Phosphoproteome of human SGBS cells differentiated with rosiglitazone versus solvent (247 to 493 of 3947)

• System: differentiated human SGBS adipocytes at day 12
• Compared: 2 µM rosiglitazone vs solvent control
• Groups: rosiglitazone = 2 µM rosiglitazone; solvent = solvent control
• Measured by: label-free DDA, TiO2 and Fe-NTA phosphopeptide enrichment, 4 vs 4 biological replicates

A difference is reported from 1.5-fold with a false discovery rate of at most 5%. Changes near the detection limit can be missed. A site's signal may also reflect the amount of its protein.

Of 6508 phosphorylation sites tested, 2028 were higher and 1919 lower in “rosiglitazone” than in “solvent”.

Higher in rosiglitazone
Son of sevenless homolog 1 (SOS1 S1210) [Q07889]: 23×, 3/3 agree; Phosphoglucomutase-1 (PGM1 S117) [P36871]: 23×, 4/4 agree; Sorting nexin-3 (SNX3 S72) [O60493]: 23×, 4/4 agree; EH domain-binding protein 1 (EHBP1 T427) [Q8NDI1]: 23×, 4/4 agree; Prefoldin subunit 4 (PFDN4 S125) [Q9NQP4]: 23×, 4/4 agree; Peroxisome proliferator-activated receptor gamma (PPARG S112) [P37231]: 22×, 4/4 agree; Rapamycin-insensitive companion of mTOR (RICTOR T1135) [Q6R327]: 22×, 4/4 agree; GPN-loop GTPase 1 (GPN1 S314) [Q9HCN4]: 22×, 4/4 agree; TBC1 domain family member 16 (TBC1D16 S119) [Q8TBP0]: 22×, 4/4 agree; Protein prune homolog 2 (PRUNE2 S597) [Q8WUY3]: 22×, 3/3 agree; Serine/threonine-protein kinase 32C (STK32C S10) [Q86UX6]: 21×, 4/4 agree; Solute carrier family 2, facilitated glucose transporter member 4 (SLC2A4 S488) [P14672]: 21×, 4/4 agree; Ataxin-2-like protein (ATXN2L S559) [Q8WWM7]: 21×, 3/3 agree; Carbohydrate-responsive element-binding protein (MLXIPL S614) [Q9NP71]: 21×, 4/4 agree; Serine/threonine-protein kinase 32C (STK32C S15) [Q86UX6]: 21×, 4/4 agree; FMR1-interacting protein NUFIP2 (NUFIP2 S652) [Q7Z417]: 21×, 4/4 agree; Acetyl-CoA carboxylase 2 (ACACB S35) [O00763]: 20×, 4/4 agree; Protein 4.1 (EPB41 T710) [P11171]: 20×, 4/4 agree; Calmin (CLMN S635) [Q96JQ2]: 20×, 4/4 agree; Hormone-sensitive lipase (LIPE S630) [Q05469]: 20×, 4/4 agree; Acetyl-coenzyme A synthetase, cytoplasmic (ACSS2 T264) [Q9NR19]: 20×, 4/4 agree.
MICAL-like protein 1 (MICALL1 S471) [Q8N3F8]: 20×, 4/4 agree; Sorbin and SH3 domain-containing protein 1 (SORBS1 S350) [Q9BX66]: 19×, 4/4 agree; Caveolae-associated protein 2 (CAVIN2 S293) [O95810]: 19×, 4/4 agree; Transcriptional coactivator YAP1 (YAP1 S138) [P46937]: 19×, 4/4 agree; Activated CDC42 kinase 1 (TNK2 Y284) [Q07912]: 19×, 4/4 agree; Acetyl-coenzyme A synthetase, cytoplasmic (ACSS2 S267) [Q9NR19]: 19×, 4/4 agree; Tight junction protein 2 (TJP2 S398 and/or S400) [Q9UDY2]: 19×, 4/4 agree; KN motif and ankyrin repeat domain-containing protein 1 (KANK1 S186) [Q14678]: 19×, 4/4 agree; Acetyl-CoA carboxylase 1 (ACACA S29) [Q13085]: 18×, 4/4 agree; Hormone-sensitive lipase (LIPE T813) [Q05469]: 18×, 4/4 agree; Hormone-sensitive lipase (LIPE S853) [Q05469]: 18×, 4/4 agree; SH3 domain-containing kinase-binding protein 1 (SH3KBP1 S108) [Q96B97]: 18×, 4/4 agree; Acetyl-CoA carboxylase 2 (ACACB S91) [O00763]: 18×, 4/4 agree; Tumor protein D54 (TPD52L2 S166) [O43399]: 18×, 4/4 agree; Nuclear ubiquitous casein and cyclin-dependent kinase substrate 1 (NUCKS1 S113) [Q9H1E3]: 18×, 4/4 agree; 6-phosphofructo-2-kinase/fructose-2,6-bisphosphatase 3 (PFKFB3 S461) [Q16875]: 18×, 4/4 agree; Fatty acid synthase (FASN T2204) [P49327]: 18×, 4/4 agree; Dedicator of cytokinesis protein 7 (DOCK7 S894) [Q96N67]: 18×, 2/2 agree; Eukaryotic translation initiation factor 4 gamma 1 (EIF4G1 S1209) [Q04637]: 18×, 4/4 agree; Hormone-sensitive lipase (LIPE S855) [Q05469]: 17×, 4/4 agree; 17S U2 SnRNP complex component HTATSF1 (HTATSF1 S676) [O43719]: 17×, 4/4 agree.
Osteoclast-stimulating factor 1 (OSTF1 S213) [Q92882]: 17×, 4/4 agree; La-related protein 1 (LARP1 T724) [Q6PKG0]: 17×, 4/4 agree; Thyroid hormone receptor-associated protein 3 (THRAP3 S682) [Q9Y2W1]: 17×, 4/4 agree; Protein prune homolog 2 (PRUNE2 S2099 and/or S2102) [Q8WUY3]: 17×, 4/4 agree; Rho GTPase-activating protein 20 (ARHGAP20 S846) [Q9P2F6]: 17×, 4/4 agree; Phosphatidate phosphatase LPIN1 (LPIN1 S110) [Q14693]: 17×, 4/4 agree; GRB10-interacting GYF protein 2 (GIGYF2 S26) [Q6Y7W6]: 17×, 4/4 agree; Optineurin (OPTN S342) [Q96CV9]: 17×, 4/4 agree; Transforming acidic coiled-coil-containing protein 2 (TACC2 S2359) [O95359]: 17×, 4/4 agree; Acetyl-coenzyme A synthetase, cytoplasmic (ACSS2 S265) [Q9NR19]: 17×, 4/4 agree; Beta-1-syntrophin (SNTB1 T214) [Q13884]: 17×, 4/4 agree; EH domain-binding protein 1 (EHBP1 S432) [Q8NDI1]: 17×, 4/4 agree; Caveolae-associated protein 2 (CAVIN2 S366) [O95810]: 17×, 4/4 agree; Fatty acid synthase (FASN S2499) [P49327]: 17×, 2/2 agree; KN motif and ankyrin repeat domain-containing protein 1 (KANK1 S325) [Q14678]: 17×, 4/4 agree; MICAL-like protein 1 (MICALL1 T467) [Q8N3F8]: 16×, 4/4 agree; Caveolae-associated protein 2 (CAVIN2 T360 and/or S361) [O95810]: 16×, 4/4 agree; Rho GTPase-activating protein 33 (ARHGAP33 S975 and/or S978) [O14559]: 16×, 4/4 agree; Microtubule-associated protein tau (MAPT S717 and/or S721) [P10636]: 16×, 4/4 agree; Perilipin-1 (PLIN1 T82) [O60240]: 16×, 4/4 agree.

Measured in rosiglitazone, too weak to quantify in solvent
Trafficking protein particle complex subunit 9 (TRAPPC9 S953) [Q96Q05]: 4/4 replicates; Hormone-sensitive lipase (LIPE S929) [Q05469]: 4/4 replicates; PDZ domain-containing protein 2 (PDZD2 S1270) [O15018]: 4/4 replicates; Protein unc-13 homolog B (UNC13B S176) [O14795]: 4/4 replicates; WD repeat-containing protein 48 (WDR48 S335) [Q8TAF3]: 4/4 replicates; Perilipin-1 (PLIN1 S440) [O60240]: 4/4 replicates; Far upstream element-binding protein 2 (KHSRP S181) [Q92945]: 4/4 replicates; Protein NDRG2 (NDRG2 S332) [Q9UN36]: 4/4 replicates; Serine/threonine-protein kinase SIK2 (SIK2 S358) [Q9H0K1]: 4/4 replicates; Serine/threonine-protein kinase ULK1 (ULK1 T625) [O75385]: 4/4 replicates; Neuron navigator 1 (NAV1 S760) [Q8NEY1]: 4/4 replicates; Kinesin-like protein KIF26B (KIF26B T1126) [Q2KJY2]: 4/4 replicates; Fatty acid synthase (FASN S2265) [P49327]: 4/4 replicates; Kinesin-like protein KIF26B (KIF26B S977) [Q2KJY2]: 4/4 replicates; Tight junction protein 2 (TJP2 S16) [Q9UDY2]: 4/4 replicates; Acetyl-CoA carboxylase 2 (ACACB T216) [O00763]: 4/4 replicates; Caveolae-associated protein 2 (CAVIN2 S27) [O95810]: 4/4 replicates; SLAIN motif-containing protein 2 (SLAIN2 S323) [Q9P270]: 4/4 replicates; Unconventional myosin-Ic (MYO1C S864) [O00159]: 4/4 replicates; Coiled-coil domain-containing protein 92 (CCDC92 S209) [Q53HC0]: 4/4 replicates; Large neutral amino acids transporter small subunit 4 (SLC43A2 S297) [Q8N370]: 4/4 replicates; EH domain-binding protein 1 (EHBP1 S710) [Q8NDI1]: 4/4 replicates; Opioid growth factor receptor (OGFR S484) [Q9NZT2]: 4/4 replicates; G-protein coupled receptor-associated sorting protein 2 (GPRASP2 S512) [Q96D09]: 4/4 replicates; TSC22 domain family protein 4 (TSC22D4 S279) [Q9Y3Q8]: 4/4 replicates; Fatty acid synthase (FASN S275) [P49327]: 4/4 replicates; Diphosphomevalonate decarboxylase (MVD T209) [P53602]: 4/4 replicates; Arf-GAP domain and FG repeat-containing protein 1 (AGFG1 S362) [P52594]: 4/4 replicates; Forkhead box protein J3 (FOXJ3 S223) [Q9UPW0]: 4/4 replicates.
Fatty acid synthase (FASN S207) [P49327]: 4/4 replicates; 6-phosphofructo-2-kinase/fructose-2,6-bisphosphatase 1 (PFKFB1 S2) [P16118]: 4/4 replicates; Neurolysin, mitochondrial (NLN S598) [Q9BYT8]: 4/4 replicates; Clustered mitochondria protein homolog (CLUH S664) [O75153]: 4/4 replicates; Target of Myb1 membrane trafficking protein (TOM1 S462 and/or S464) [O60784]: 4/4 replicates; Caveolae-associated protein 2 (CAVIN2 S320 and/or S321) [O95810]: 4/4 replicates; Kinesin-like protein KIF13B (KIF13B S1381) [Q9NQT8]: 4/4 replicates; Cyclin-dependent kinase 12 (CDK12 T893) [Q9NYV4]: 4/4 replicates; Nucleolar protein 3 (NOL3 S104) [O60936]: 4/4 replicates; Large ribosomal subunit protein eL24 (RPL24 T83) [P83731]: 4/4 replicates; Transmembrane protein 87B (TMEM87B S534) [Q96K49]: 4/4 replicates; Deubiquitinating protein VCPIP1 (VCPIP1 S747) [Q96JH7]: 4/4 replicates; Echinoderm microtubule-associated protein-like 3 (EML3 S176) [Q32P44]: 4/4 replicates; Thyroid hormone receptor-associated protein 3 (THRAP3 S243) [Q9Y2W1]: 4/4 replicates; Nuclear ubiquitous casein and cyclin-dependent kinase substrate 1 (NUCKS1 T202) [Q9H1E3]: 4/4 replicates; WD repeat-containing protein 44 (WDR44 S582) [Q5JSH3]: 4/4 replicates; RNA-binding motif protein, X chromosome (RBMX S352) [P38159]: 4/4 replicates; EH domain-binding protein 1 (EHBP1 S295) [Q8NDI1]: 4/4 replicates; Dematin (DMTN S96) [Q08495]: 4/4 replicates; Potassium voltage-gated channel subfamily B member 1 (KCNB1 T804 and/or S805) [Q14721]: 4/4 replicates; SAM and SH3 domain-containing protein 1 (SASH1 S407) [O94885]: 4/4 replicates; Bridge-like lipid transfer protein family member 3A (BLTP3A T1101 and/or S1106) [Q6BDS2]: 4/4 replicates; Synaptopodin-2 (SYNPO2 T692 and/or T693) [Q9UMS6]: 4/4 replicates; AT-rich interactive domain-containing protein 1A (ARID1A S696) [O14497]: 4/4 replicates; Interferon regulatory factor 2-binding protein 2 (IRF2BP2 S406) [Q7Z5L9]: 4/4 replicates; Protein ENTREP3 (ENTREP3 S493) [P81408]: 4/4 replicates; SH3 and PX domain-containing protein 2B (SH3PXD2B S499) [A1X283]: 4/4 replicates; Mitogen-activated protein kinase kinase kinase 20 (MAP3K20 S637 and/or T639) [Q9NYL2]: 4/4 replicates; MAP7 domain-containing protein 1 (MAP7D1 S366) [Q3KQU3]: 4/4 replicates.
Liprin-alpha-1 (PPFIA1 S763) [Q13136]: 4/4 replicates; Tight junction protein 2 (TJP2 S430 and/or S431) [Q9UDY2]: 4/4 replicates; Myocardin-related transcription factor B (MRTFB S66) [Q9ULH7]: 4/4 replicates; Kinesin-like protein KIF21A (KIF21A S1212) [Q7Z4S6]: 4/4 replicates.

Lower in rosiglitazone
Microtubule-associated protein 1B (MAP1B S1644) [P46821]: 10×, 4/4 agree; Pleckstrin homology domain-containing family G member 2 (PLEKHG2 S1317) [Q9H7P9]: 10×, 4/4 agree; Microtubule-associated protein 1B (MAP1B S828) [P46821]: 10×, 4/4 agree; Protein Niban 1 (NIBAN1 S622) [Q9BZQ8]: 10×, 4/4 agree; Erbin (ERBIN S1179) [Q96RT1]: 10×, 3/3 agree; Cell cycle and apoptosis regulator protein 2 (CCAR2 S671) [Q8N163]: 10×, 3/3 agree; Formin-like protein 1 (FMNL1 S1031) [O95466]: 10×, 4/4 agree; Dihydropyrimidinase-related protein 2 (DPYSL2 S522) [Q16555]: 10×, 2/2 agree; High mobility group protein HMG-I/HMG-Y (HMGA1 S36) [P17096]: 9.9×, 2/2 agree; Neuroblast differentiation-associated protein AHNAK (AHNAK S5762) [Q09666]: 9.9×, 4/4 agree; Myosin-10 (MYH10 S1952) [P35580]: 9.8×, 3/3 agree.
Fibulin-2 (FBLN2 T274) [P98095]: 9.8×, 2/2 agree; Rab11 family-interacting protein 2 (RAB11FIP2 S277) [Q7L804]: 9.8×, 4/4 agree; Serine/arginine-rich splicing factor 1 (SRSF1 S238) [Q07955]: 9.7×, 4/4 agree; Serine/arginine-rich splicing factor 1 (SRSF1 S231 and/or S234) [Q07955]: 9.7×, 4/4 agree; Microtubule-associated protein 1B (MAP1B S1653) [P46821]: 9.7×, 4/4 agree; AT-rich interactive domain-containing protein 5B (ARID5B S1032) [Q14865]: 9.6×, 2/2 agree; Junctophilin-2 (JPH2 S486) [Q9BR39]: 9.5×, 3/3 agree; PC4 and SFRS1-interacting protein (PSIP1 T122) [O75475]: 9.5×, 3/3 agree; Lysophosphatidic acid receptor 1 (LPAR1 S358) [Q92633]: 9.3×, 4/4 agree; Serine/arginine repetitive matrix protein 2 (SRRM2 S1852) [Q9UQ35]: 9.3×, 3/3 agree; Atlastin-1 (ATL1 S10) [Q8WXF7]: 9.2×, 4/4 agree.
Mitogen-activated protein kinase kinase kinase kinase 4 (MAP4K4 S698 and/or S700) [O95819]: 9.1×, 4/4 agree; Serine/threonine-protein kinase RIO3 (RIOK3 S125 and/or S127 and/or S128) [O14730]: 9×, 2/2 agree; Transcription elongation factor A protein-like 3 (TCEAL3 S30) [Q969E4]: 9×, 4/4 agree; Guanine nucleotide-binding protein G(I)/G(S)/G(O) subunit gamma-12 (GNG12 S49) [Q9UBI6]: 9×, 3/3 agree; Microtubule-associated protein 1B (MAP1B T1788) [P46821]: 8.9×, 4/4 agree; SRSF protein kinase 1 (SRPK1 S311) [Q96SB4]: 8.9×, 3/3 agree; Vitamin D3 receptor (VDR S392) [P11473]: 8.9×, 4/4 agree; Testis-expressed protein 2 (TEX2 S222) [Q8IWB9]: 8.9×, 4/4 agree; Scavenger receptor class F member 2 (SCARF2 S742) [Q96GP6]: 8.8×, 4/4 agree; Protocadherin-7 (PCDH7 S1011) [O60245]: 8.8×, 4/4 agree; Paxillin (PXN T236) [P49023]: 8.7×, 2/2 agree.
Microtubule-associated protein 1B (MAP1B S2074) [P46821]: 8.7×, 4/4 agree; Fibulin-2 (FBLN2 S415) [P98095]: 8.7×, 4/4 agree; Protein kinase C iota type (PRKCI T564) [P41743]: 8.7×, 4/4 agree; Transmembrane protein 119 (TMEM119 S160) [Q4V9L6]: 8.6×, 2/2 agree; Microtubule-associated protein 1B (MAP1B S1657) [P46821]: 8.6×, 4/4 agree; Emerin (EMD S173) [P50402]: 8.5×, 4/4 agree; Platelet endothelial aggregation receptor 1 (PEAR1 S1029) [Q5VY43]: 8.5×, 4/4 agree; Microtubule-associated protein 1B (MAP1B S1376) [P46821]: 8.5×, 4/4 agree; Plectin (PLEC S4374) [Q15149]: 8.4×, 2/2 agree; Death-associated protein 1 (DAP S91) [P51397]: 8.4×, 4/4 agree; Microtubule-associated protein 1B (MAP1B S1396) [P46821]: 8.4×, 4/4 agree.
Formin-binding protein 1 (FNBP1 S299 and/or S301 and/or S303) [Q96RU3]: 8.3×, 4/4 agree; ADAMTS-like protein 1 (ADAMTSL1 S976) [Q8N6G6]: 8.3×, 4/4 agree; Ras-related protein Rab-23 (RAB23 S202) [Q9ULC3]: 8.3×, 2/2 agree; Protein NDRG1 (NDRG1 S367) [Q92597]: 8.2×, 4/4 agree; Drebrin (DBN1 T331) [Q16643]: 8.2×, 3/3 agree; Myosin-9 (MYH9 S1017) [P35579]: 8.2×, 4/4 agree; Leiomodin-1 (LMOD1 S524) [P29536]: 7.9×, 4/4 agree; Histone deacetylase 7 (HDAC7 T366) [Q8WUI4]: 7.9×, 4/4 agree; Paxillin (PXN S216) [P49023]: 7.9×, 2/2 agree; FERM, ARHGEF and pleckstrin domain-containing protein 1 (FARP1 S889) [Q9Y4F1]: 7.8×, 4/4 agree; Protein YIF1B (YIF1B T13) [Q5BJH7]: 7.8×, 4/4 agree.
Choline-phosphate cytidylyltransferase A (PCYT1A S322) [P49585]: 7.8×, 2/2 agree; Oxysterol-binding protein-related protein 3 (OSBPL3 S304) [Q9H4L5]: 7.7×, 4/4 agree; SAM and SH3 domain-containing protein 1 (SASH1 S486) [O94885]: 7.6×, 4/4 agree; Nesprin-1 (SYNE1 S8223) [Q8NF91]: 7.6×, 4/4 agree; BAR/IMD domain-containing adapter protein 2-like 1 (BAIAP2L1 S261) [Q9UHR4]: 7.6×, 2/2 agree; BAR/IMD domain-containing adapter protein 2-like 1 (BAIAP2L1 T257) [Q9UHR4]: 7.6×, 2/2 agree; Ubiquitin carboxyl-terminal hydrolase 39 (USP39 S46) [Q53GS9]: 7.6×, 4/4 agree.

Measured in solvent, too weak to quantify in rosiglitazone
LIM domain only protein 7 (LMO7 T278) [Q8WWI1]: 4/4 replicates; Dedicator of cytokinesis protein 7 (DOCK7 T907) [Q96N67]: 4/4 replicates; Microtubule-associated protein 1B (MAP1B T885) [P46821]: 4/4 replicates; Bifunctional glutamate/proline--tRNA ligase (EPRS1 S891) [P07814]: 4/4 replicates; Myeloid-associated differentiation marker (MYADM T14 and/or S17) [Q96S97]: 4/4 replicates; Microtubule-associated protein 1B (MAP1B S2271) [P46821]: 4/4 replicates; NGFI-A-binding protein 2 (NAB2 S171) [Q15742]: 4/4 replicates; Histone deacetylase complex subunit SAP130 (SAP130 S855 and/or T856) [Q9H0E3]: 4/4 replicates; Hypermethylated in cancer 1 protein (HIC1 S366) [Q14526]: 4/4 replicates; Platelet endothelial aggregation receptor 1 (PEAR1 S976) [Q5VY43]: 4/4 replicates; RNA-binding motif, single-stranded-interacting protein 1 (RBMS1 S38 and/or S43) [P29558]: 4/4 replicates; Potassium channel subfamily K member 2 (KCNK2 S385) [O95069]: 4/4 replicates; Nucleolar protein 56 (NOP56 S569) [O00567]: 4/4 replicates; Twist-related protein 2 (TWIST2 S55) [Q8WVJ9]: 4/4 replicates; ATP-dependent RNA helicase DDX42 (DDX42 S111) [Q86XP3]: 4/4 replicates; LIM and calponin homology domains-containing protein 1 (LIMCH1 S325 and/or S327) [Q9UPQ0]: 4/4 replicates; Paxillin (PXN S170 and/or S188) [P49023]: 4/4 replicates; Transcription elongation factor A protein-like 3 (TCEAL3 S65) [Q969E4]: 4/4 replicates; Transcription factor JunB (JUNB S251) [P17275]: 4/4 replicates; Periphilin-1 (PPHLN1 T200 and/or S201) [Q8NEY8]: 4/4 replicates; Growth arrest-specific protein 7 (GAS7 S117) [O60861]: 4/4 replicates; Lamina-associated polypeptide 2, isoforms beta/gamma (TMPO S184) [P42167]: 4/4 replicates; Cerebellar degeneration-related protein 2-like (CDR2L S180) [Q86X02]: 4/4 replicates; Tetratricopeptide repeat protein 7B (TTC7B S159) [Q86TV6]: 4/4 replicates; A-kinase anchor protein 12 (AKAP12 T548) [Q02952]: 4/4 replicates; CAP-Gly domain-containing linker protein 2 (CLIP2 T177) [Q9UDT6]: 4/4 replicates; C2 domain-containing protein 5 (C2CD5 S323) [Q86YS7]: 4/4 replicates; Protein NOXP20 (FAM114A1 S196) [Q8IWE2]: 4/4 replicates; Protein SON (SON S2009 and/or S2011 and/or S2013) [P18583]: 4/4 replicates.
Exocyst complex component 2 (EXOC2 S432) [Q96KP1]: 4/4 replicates; High mobility group protein HMG-I/HMG-Y (HMGA1 S99) [P17096]: 4/4 replicates; Sodium/hydrogen exchanger 1 (SLC9A1 S599) [P19634]: 4/4 replicates; C2 domain-containing protein 5 (C2CD5 S321) [Q86YS7]: 4/4 replicates; Unconventional myosin-XVIIIa (MYO18A S728) [Q92614]: 4/4 replicates; Sulfate transporter (SLC26A2 S12 and/or S16) [P50443]: 4/4 replicates; Microtubule-associated protein 1A (MAP1A T1177) [P78559]: 4/4 replicates; Serine/threonine-protein kinase Nek1 (NEK1 S837) [Q96PY6]: 4/4 replicates; N-acetylgalactosaminyltransferase 7 (GALNT7 S103) [Q86SF2]: 4/4 replicates; ATP-dependent RNA helicase DDX42 (DDX42 S109) [Q86XP3]: 4/4 replicates; Nuclear factor of activated T-cells, cytoplasmic 4 (NFATC4 S334) [Q14934]: 4/4 replicates; Transmembrane protein 94 (TMEM94 S457) [Q12767]: 4/4 replicates; Protein C-ets-1 (ETS1 S282) [P14921]: 4/4 replicates; Versican core protein (VCAN S2941) [P13611]: 4/4 replicates; Tyrosine-protein kinase Yes (YES1 S40) [P07947]: 4/4 replicates; Signal-induced proliferation-associated 1-like protein 1 (SIPA1L1 S1390 and/or S1393) [O43166]: 4/4 replicates; Interleukin enhancer-binding factor 3 (ILF3 S62) [Q12906]: 4/4 replicates; Regulator of nonsense transcripts 3A (UPF3A S339 and/or S341) [Q9H1J1]: 4/4 replicates; Neutral amino acid transporter A (SLC1A4 S507) [P43007]: 4/4 replicates; Palmitoyltransferase ZDHHC5 (ZDHHC5 S684) [Q9C0B5]: 4/4 replicates; Extracellular sulfatase Sulf-2 (SULF2 S838) [Q8IWU5]: 4/4 replicates; Myeloid-associated differentiation marker (MYADM T15) [Q96S97]: 4/4 replicates; Sorbin and SH3 domain-containing protein 2 (SORBS2 S1018) [O94875]: 4/4 replicates; ATP-binding cassette sub-family C member 4 (ABCC4 T648) [O15439]: 4/4 replicates; Partitioning defective 3 homolog (PARD3 S221) [Q8TEW0]: 4/4 replicates; Coiled-coil and C2 domain-containing protein 1A (CC2D1A T120) [Q6P1N0]: 4/4 replicates; Nestin (NES S934) [P48681]: 4/4 replicates; Melanoma inhibitory activity protein 2 (MIA2 S1125 and/or S1130) [Q96PC5]: 4/4 replicates; Tensin-2 (TNS2 T103 and/or S105) [Q63HR2]: 4/4 replicates.
RING1 and YY1-binding protein (RYBP T215) [Q8N488]: 4/4 replicates; Leucine zipper protein 1 (LUZP1 T679) [Q86V48]: 4/4 replicates; Regulator of G-protein signaling 3 (RGS3 S946) [P49796]: 4/4 replicates.